Caenorhabditis elegans klp-15 – Kinesin motor domain-containing protein [P91400]

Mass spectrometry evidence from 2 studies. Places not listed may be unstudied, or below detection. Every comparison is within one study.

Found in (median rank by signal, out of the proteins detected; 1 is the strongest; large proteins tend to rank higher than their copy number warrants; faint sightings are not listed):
young adult | no. 3500 of 5400 (1 study)
whole animal | no. 3800 of 6000 (1 study)

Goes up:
ufd-3 mutant vs wild type [whole Caenorhabditis elegans worms]: 1.8x (n=3)